# Papd5 – Non-canonical poly(A) RNA polymerase PAPD5 in Mus musculus

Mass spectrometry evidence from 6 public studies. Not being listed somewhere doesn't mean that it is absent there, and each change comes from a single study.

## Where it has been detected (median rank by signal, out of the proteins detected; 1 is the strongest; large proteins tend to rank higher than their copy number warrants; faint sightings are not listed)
- N9 microglia | rank 3500 of 6300 (1 study)
- ML-1 cells | rank 3800 of 7000 (1 study)
- NSC-34 cells | rank 3800 of 6300 (1 study)
- MH22a cells | rank 4400 of 6300 (1 study)

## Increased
- allograft tumors of mouse melanoma cells grown in C57BL/6 mice | Ndufs4 knockout vs non-targeting control | 1.6× (n=4)

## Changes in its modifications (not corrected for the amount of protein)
- S50 phosphorylation (B7ZMU2): quiescent primary lung fibroblasts from mice, grown to confluence in culture | 32 °C vs 37 °C, both in 350 mOsm/l medium | 1.4× higher (n=2)
- S549 phosphorylation (F8WI26): mouse embryonic stem cells grown in SILAC medium | etoposide (0.5 µM, 4 h) vs untreated | 3.1× higher (n=2)